Title: ALDH4A1 (Delta-1-pyrroline-5-carboxylate dehydrogenase, mitochondrial) in Bos taurus

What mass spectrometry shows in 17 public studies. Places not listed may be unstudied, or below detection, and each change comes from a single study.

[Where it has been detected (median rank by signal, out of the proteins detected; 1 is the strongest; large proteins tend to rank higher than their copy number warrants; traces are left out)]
- kidney: no. 55 of 5200 (1 study)
- liver: no. 84 of 720 (1 study)
- rumen wall: no. 140 of 560 (1 study)
- 4-6 cell embryo: no. 460 of 1600 (1 study)
- 8-12 cell embryo: no. 490 of 1600 (1 study)
- sperm: no. 550 of 1700 (3 studies, 360 to 600)
- blastocyst: no. 720 of 2200 (2 studies, 670 to 770)
- arcuate nucleus: no. 1000 of 4300 (1 study)
- embryo: no. 650 of 1700 (1 study)
- oocytes: no. 500 of 840 (1 study)
- granulosa cells: no. 1100 of 4100 (1 study)
- rumen epithelium: no. 1100 of 3000 (1 study)
- myoblasts: no. 1900 of 4800 (1 study)
- MDBK cells: no. 1600 of 3100 (1 study)
- MDBK cells (Bos taurus with Caprine alphaherpesvirus 1): no. 1600 of 3100 (1 study)
- submandibular gland: no. 2100 of 3100 (1 study)
- testis: no. 3000 of 4400 (1 study)

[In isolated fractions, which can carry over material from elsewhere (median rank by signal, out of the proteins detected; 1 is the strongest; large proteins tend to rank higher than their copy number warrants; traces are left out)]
- heart, mitochondria: no. 220 of 3500 (1 study)

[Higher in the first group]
- primary bovine myoblast lines derived from skeletal muscle and expanded in culture | conventional differentiation medium vs undifferentiated myoblasts in myoblast medium | 2.8x (n=2)